Title: Pnpla8 (Calcium-independent phospholipase A2-gamma) in Mus musculus

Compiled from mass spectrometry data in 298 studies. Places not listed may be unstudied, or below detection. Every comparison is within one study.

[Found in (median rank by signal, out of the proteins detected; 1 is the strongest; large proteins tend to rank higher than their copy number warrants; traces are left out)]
* superior mesenteric artery [rank 340 of 2400 (1 study)]
* ovary [rank 700 of 5900 (1 study)]
* cardiomyocytes [rank 1200 of 3900 (2 studies, 1100 to 1200)]
* heart left ventricle [rank 1400 of 5000 (3 studies, 1100 to 2000)]
* calvarial osteoblasts [rank 1300 of 4800 (1 study)]
* NSC-34 cells [rank 1500 of 6300 (1 study)]
* hepatocytes [rank 1600 of 5300 (4 studies, 1200 to 1900)]
* cortex [rank 1800 of 6700 (1 study)]
* sperm [rank 1500 of 4200 (3 studies, 1400 to 2500)]
* cortical neurons (Mus musculus with West Nile virus) [rank 1700 of 4800 (1 study)]
* gonadal adipose tissue [rank 2000 of 6400 (1 study)]
* brown adipose tissue [rank 1700 of 4700 (8 studies, middle half 1100 to 1800)]
* diaphragm [rank 2000 of 6100 (1 study)]
* right atrium [rank 1900 of 5500 (2 studies, 1200 to 2600)]
* kidney tubules [rank 2000 of 6100 (2 studies, 1600 to 2400)]
* glomerulus [rank 1700 of 4200 (3 studies, 1400 to 2500)]
* heart [rank 1800 of 4700 (18 studies, middle half 1400 to 2300)]
* thalamus [rank 2500 of 8800 (1 study)]
* left atrium [rank 1900 of 5300 (2 studies, 1300 to 2600)]
* subcutaneous adipose tissue [rank 2500 of 8700 (1 study)]
* dentate gyrus [rank 1900 of 4700 (1 study)]
* gonadal white adipocytes [rank 2400 of 7600 (1 study)]
* spinal cord stem cell cultures [rank 2400 of 7700 (1 study)]
* forebrain [rank 2500 of 7600 (1 study)]
* prefrontal cortex [rank 2100 of 5600 (4 studies, 1900 to 2400)]
* dorsal root ganglion [rank 2600 of 7900 (3 studies, 2400 to 3100)]
* visceral adipose tissue [rank 2800 of 8700 (1 study)]
* liver [rank 2200 of 5300 (62 studies, middle half 1700 to 2700)]
* cancer-associated fibroblasts [rank 2300 of 5500 (1 study)]
* cortical neurons [rank 2300 of 5500 (7 studies, 1100 to 2600)]
* kidney [rank 2400 of 5800 (18 studies, middle half 1800 to 3000)]
* podocytes [rank 2700 of 7400 (1 study)]
* brain [rank 2400 of 6000 (29 studies, middle half 2000 to 3200)]
* right ventricle [rank 2200 of 4900 (3 studies, 1200 to 2500)]
* hippocampal neurons [rank 2700 of 7300 (2 studies, 2600 to 2800)]
* left ventricle [rank 2200 of 4900 (4 studies, 1200 to 2600)]
* astrocytes [rank 2700 of 6800 (2 studies, 1600 to 3700)]
* colon epithelial cells [rank 2700 of 6800 (3 studies, 2400 to 3700)]
* primary neurons [rank 3200 of 9200 (1 study)]
* kidney glomerulus [rank 3100 of 8800 (1 study)]
* primary hepatocytes [rank 2300 of 4900 (2 studies, 1900 to 2800)]
* adipose tissue [rank 2700 of 6500 (1 study)]
* epididymal white adipose tissue [rank 2600 of 6200 (3 studies, 2500 to 3800)]
* cortical astrocytes [rank 2700 of 6500 (1 study)]
* cultured hippocampal neurons [rank 2300 of 4400 (1 study)]
* hippocampus [rank 2400 of 5100 (22 studies, middle half 2000 to 3000)]
* retina [rank 2800 of 6700 (4 studies, 1700 to 4700)]
* liver-recruited macrophages [rank 2400 of 4600 (1 study)]
* cerebral cortex [rank 2900 of 6700 (8 studies, middle half 2500 to 3300)]
* colon epithelium (Mus musculus with Citrobacter rodentium) [rank 2800 of 6300 (1 study)]
* nucleus accumbens [rank 2600 of 5400 (1 study)]
* large intestine [rank 3100 of 7300 (1 study)]
* lung fibroblasts [rank 3100 of 7100 (1 study)]
* spinal cord macrophages [rank 3400 of 8400 (1 study)]
* Th17 cells [rank 2900 of 6000 (1 study)]
* thoracic aorta [rank 3300 of 7900 (1 study)]
* quadriceps muscle [rank 2500 of 4200 (2 studies, 1400 to 3500)]
* striatum [rank 2800 of 5400 (6 studies, 1400 to 3500)]
* sciatic nerve [rank 3200 of 7000 (3 studies, 3100 to 3800)]
* skeletal muscle [rank 2400 of 3700 (4 studies, 2000 to 4300)]
* femur [rank 3100 of 6200 (1 study)]
* B cells [rank 3400 of 7500 (1 study)]
* nucleus pulposus [rank 2600 of 4300 (1 study)]
* bone marrow [rank 3100 of 6200 (1 study)]
* mixed forebrain culture [rank 2300 of 3300 (1 study)]
* embryo head [rank 3500 of 7400 (1 study)]
* brain endothelial cells [rank 2800 of 4900 (4 studies, 2100 to 4400)]
* KP-1 cells [rank 2400 of 3600 (1 study)]
* KPK cells [rank 2500 of 3700 (1 study)]
* forearm bone [rank 3300 of 6400 (1 study)]
* pancreas [rank 3600 of 7400 (2 studies, 2300 to 4800)]
* somites [rank 3600 of 7500 (1 study)]
* anterior presomitic mesoderm [rank 3600 of 7500 (1 study)]
* soleus muscle [rank 2900 of 5000 (3 studies, 2000 to 3000)]
* testis [rank 3800 of 8400 (3 studies, 3200 to 5200)]
* glomeruli [rank 4100 of 9700 (1 study)]
* MH22a cells [rank 3400 of 6300 (1 study)]
* midbrain [rank 3000 of 5100 (1 study)]
* posterior presomitic mesoderm [rank 3700 of 7400 (1 study)]
* cerebellum [rank 3300 of 6000 (5 studies, 1900 to 3500)]
* ML-1 cells [rank 3600 of 7100 (1 study)]
* hepatoma cells [rank 4000 of 8600 (1 study)]
* mini-oocytes [rank 3300 of 6000 (1 study)]
* hypothalamus [rank 3400 of 6300 (5 studies, 2600 to 3900)]
* N9 microglia [rank 3400 of 6300 (1 study)]
* spleen [rank 3800 of 7600 (2 studies, 3300 to 4300)]
* bone marrow neutrophils [rank 2900 of 4200 (1 study)]
* forebrain excitatory neurons [rank 3000 of 4700 (1 study)]
* stomach [rank 3900 of 7700 (2 studies, 2400 to 5400)]
* fibroblasts [rank 4000 of 7900 (1 study)]
* spermatogonia [rank 3900 of 7300 (1 study)]
* splenic red pulp macrophages [rank 3700 of 6400 (1 study)]
* paw skin [rank 3900 of 6900 (2 studies, 3000 to 4700)]
* pancreatic islets [rank 3900 of 7200 (4 studies, 3000 to 5100)]
* lung [rank 3900 of 7000 (7 studies, 2600 to 5100)]
* spermatocytes [rank 4000 of 7000 (1 study)]
* lung tumor [rank 3500 of 5500 (1 study)]
* subcutaneous white adipose tissue [rank 3800 of 6100 (3 studies, 2100 to 4000)]
* pelvis [rank 3800 of 6100 (1 study)]
* neural retina [rank 3900 of 6200 (2 studies, 3000 to 4700)]
* intestine [rank 4400 of 8000 (1 study)]
* intestinal epithelial cells [rank 4200 of 7300 (1 study)]
* MIN6 cells [rank 4600 of 8300 (1 study)]
* lung adenocarcinoma cells [rank 3700 of 5500 (1 study)]
* microglia [rank 4200 of 6700 (4 studies, 2800 to 4800)]
* B16 cells [rank 3800 of 5600 (1 study)]
* embryonic fibroblasts [rank 4800 of 8200 (5 studies, 1400 to 5800)]
* peritoneal macrophages [rank 4400 of 6800 (1 study)]
* embryonic stem cells [rank 4400 of 6800 (3 studies, 2900 to 5400)]
* round spermatids [rank 4700 of 7000 (1 study)]
* thymus [rank 5100 of 8000 (1 study)]
* CD8+ T cells [rank 5000 of 7700 (1 study)]
* bone marrow-derived macrophages [rank 4900 of 7200 (2 studies, 4300 to 5400)]
* cultured microglia [rank 4900 of 7000 (1 study)]
* Hepa 1-6 cells [rank 5200 of 7800 (1 study)]

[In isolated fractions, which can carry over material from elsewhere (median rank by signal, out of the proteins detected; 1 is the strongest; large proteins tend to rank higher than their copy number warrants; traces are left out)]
* brown adipose tissue, mitochondria [rank 430 of 4300 (1 study)]
* liver, mitochondria [rank 540 of 2200 (2 studies, 370 to 720)]
* heart, mitochondria [rank 670 of 3000 (1 study)]
* heart, membranes [rank 910 of 4900 (1 study)]
* heart left ventricle, soluble fraction [rank 820 of 3800 (1 study)]
* retina, membranes [rank 1000 of 4200 (1 study)]
* cerebral cortex, synaptosomes [rank 1400 of 4800 (1 study)]
* brain microvessels, microvascular fragments [rank 1900 of 9100 (1 study)]
* gonadal white adipocytes, culture medium [rank 2000 of 6900 (1 study)]
* cerebral cortex, synaptoneurosomes [rank 2200 of 8600 (1 study)]

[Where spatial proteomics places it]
* mitochondrion [liver]

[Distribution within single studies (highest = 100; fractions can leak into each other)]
* skeletal muscle 100, heart 97, brain 92, kidney 82, down to small intestine 32
* fractions of 4T1 cells: 2800 g pellet 100, blebbisomes 87, motile vesicles 73, large extracellular vesicles 26

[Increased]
* rapamycin vs no rapamycin, both with anti-IgM + anti-CD40 + IL-4 — primary B cells from mouse lymph nodes, activated in culture — 5.9-fold (n=3)
* TLR9 ligand added vs none, in wild-type B cells stimulated with anti-IgM and anti-CD40 — splenic CD23+ B cells from mice, purified and stimulated in vitro — 1.5-fold (n=4)
* TLR9 ligand added vs none, in Rock1 knockout B cells stimulated with anti-IgM and anti-CD40 — splenic CD23+ B cells from mice, purified and stimulated in vitro — 1.5-fold (n=4)
* anti-CD40 (40 h) vs naive — B cells purified from lymph nodes of adult C57BL/6 mice — 1.8-fold (n=3)
* anti-IgM (40 h) vs naive — B cells purified from lymph nodes of adult C57BL/6 mice — 1.6-fold (n=3)
* anti-IgM + anti-CD40 (40 h) vs naive — B cells purified from lymph nodes of adult C57BL/6 mice — 2.6-fold (n=3)
* anti-IgM + anti-CD40 + IL-4 (40 h) vs naive — B cells purified from lymph nodes of adult C57BL/6 mice — 1.8-fold (n=3)
* cold (6 °C) for 7 days vs thermoneutrality (30 °C) — crude mitochondrial fraction from brown adipose tissue of adult mice — 2.4-fold (n=3)
* 24 h starvation vs untreated — cultured Kras-driven mouse cancer cells (PMXS vector control line) — 1.3-fold (n=3)
* CYLD-deficient vs wild-type, day 3 of reprogramming — mouse embryonic fibroblasts and early iPSC colonies during reprogramming with Yamanaka factors — 1.6-fold (n=3)
* CYLD-deficient vs wild-type, day 4 of reprogramming — mouse embryonic fibroblasts and early iPSC colonies during reprogramming with Yamanaka factors — 1.5-fold (n=3)
* 50 nM rapamycin (40 h) vs DMSO in Ctu1 knockout cells — mouse EPP2 pancreatic cancer cells with doxycycline-induced Cas9 — 1.9-fold (n=5)
* 50 nM rapamycin (40 h) vs DMSO in Elp3 knockout cells — mouse EPP2 pancreatic cancer cells with doxycycline-induced Cas9 — 2-fold (n=5)
* Ssbp1 knockout vs control — ultrapure mitochondria isolated from hearts of 11-week-old mice — 2.1-fold (n=5)
* Ssbp1 knockout vs control — ultrapure mitochondria isolated from hearts of 17-week-old mice — 1.9-fold (n=5)
* Polrmt knockout vs control — Percoll-purified mitochondria from hearts of mice — 4.1-fold (n=9)
* Tfam knockout vs control — Percoll-purified mitochondria from hearts of mice — 4.7-fold (n=2)
* Mterf4 knockout vs control — Percoll-purified mitochondria from hearts of mice — 11-fold (n=4)
* Lrpprc knockout vs control — Percoll-purified mitochondria from hearts of mice — 2.2-fold (n=3)
* Twnk knockout vs control — Percoll-purified mitochondria from hearts of mice — 2.9-fold (n=3)
* 4 weeks vs 1 week of age — kidney of C57BL/6J mice — 1.7-fold (n=10)
* IMT vs vehicle, both on a chow diet — liver tissue of adult male C57BL/6N mice on a chow diet — 1.8-fold (n=3)
* IMT vs vehicle, both on a high-fat diet — liver tissue of adult male C57BL/6N mice on a high-fat diet — 1.5-fold (n=3)
* IMT vs vehicle, both on a chow diet — ultrapure mitochondria isolated from liver of adult male C57BL/6N mice on a chow diet — 1.6-fold (n=3)
* IMT vs vehicle, both on a high-fat diet — ultrapure mitochondria isolated from liver of adult male C57BL/6N mice on a high-fat diet — 1.7-fold (n=3)
* lanifibranor (30 mg/kg, 21 days) vs vehicle — liver of female Lal-/- (lysosomal acid lipase-deficient) mice — 1.7-fold (n=4)
* p62 S351A knock-in vs p62 wild type, both with hepatocyte Atg7 knockout — cytoplasmic fraction of livers from 3-month-old C57BL/6 mice — 1.7-fold
* p62 T352A knock-in vs p62 wild type, both with hepatocyte Atg7 knockout — cytoplasmic fraction of livers from 3-month-old C57BL/6 mice — 1.7-fold
* tirapazamine-resistant subline (kept in 5 µM tirapazamine) vs parental line — mouse MH22a hepatoma cells — 1.3-fold (n=3)
* Mfn2 knockout vs control, at 8 weeks — YFP-high sorted Purkinje neurons of mice — 2.7-fold (n=3)
* zygotene vs leptotene spermatocytes — sorted male germ cells from mouse testis — 1.5-fold (n=3)
* fluvastatin pre-treatment vs none, both LPS + IL-4 in normal medium — splenic B cells from adult C57BL/6J mice — 1.6-fold (n=4)
* cold (5 °C) vs thermoneutral (30 °C), 3 weeks — subcutaneous white adipose tissue of male C57BL/6J mice — 2.2-fold (n=5)
* Mov10l1 conditional knockout vs littermate control — testes of adult mice — 7.5-fold (n=5)

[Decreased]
* activated vs naive — primary B cells from mouse lymph nodes — 2.1-fold (n=3)
* wild-type C. rodentium-attached cells (6 dpi) vs uninfected — EpCAM+ colonic epithelial cells sorted from distal colon of C57BL/6 mice — 1.4-fold (n=3)
* LPS (24 h) vs untreated, in wild type cells — immortalized adult-derived mouse microglial (IMG) cells — 1.6-fold (n=3)
* DEN-induced tumor vs saline-treated liver — mitochondria isolated from liver of adult C3H/HeJ mice — 1.8-fold (n=8)
* hepatocyte Tsc1 knockout with RagA GTP vs wild type — livers of adult female mice after 24 h fasting — 1.3-fold (n=4)
* hepatocyte-specific Atg7 knockout vs control — cytoplasmic fraction of livers from 3-month-old C57BL/6 mice — 1.8-fold
* 32 °C vs 37 °C, both in 350 mOsm/l medium — quiescent primary lung fibroblasts from mice, grown to confluence in culture — 1.3-fold (n=2)
* Ndufs4 knockout vs non-targeting control — allograft tumors of mouse melanoma cells grown in C57BL/6 mice — 1.6-fold (n=4)
* Pkp2 conditional knockout vs control — right ventricle of mice — 1.4-fold (n=5)
* smooth muscle-specific LRP1 knockout vs wild type — superior mesenteric artery of 14-week-old mice — quantified only in wild type (n=4)

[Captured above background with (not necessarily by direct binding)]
* BIN1 isoform 1-TurboID vs cytosolic TurboID proximity labeling — streptavidin pull-downs of TurboID-biotinylated proteins from mouse N2a neuroblastoma cells stably expressing TurboID, labelled with 50 µM biotin for 30 min — 5.3-fold (n=3)

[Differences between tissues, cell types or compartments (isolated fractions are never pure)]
* MoVes vs large EVs — extracellular vesicles from mouse 4T1 breast cancer cells — 2.4-fold higher (n=3)
* heart vs brown adipose tissue — Mus musculus mitochondria — 1.6-fold lower (n=5)
* kidney vs liver, ZT4 — Mus musculus nuclear extract — 2.2-fold lower (n=3)
* liver vs heart — Mus musculus mitochondria — 3-fold higher (n=5)
* lung vs kidney — Mus musculus — quantified only in kidney (n=3)
* mesangial cells vs endothelial cells — Mus musculus — 1.7-fold higher (n=5)

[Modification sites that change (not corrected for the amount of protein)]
* S240 phosphorylation (Q8K1N1): long-acting glucagon analogue vs vehicle, chow diet — liver of mice — 4.7-fold higher (n=4)
* S240 phosphorylation (Q8K1N1): long-acting glucagon analogue vs vehicle, wild type on high-fat diet — liver of mice — 3.2-fold higher (n=4)
* S241 phosphorylation (Q8K1N1): long-acting glucagon analogue vs vehicle, chow diet — liver of mice — 1.6-fold higher (n=4)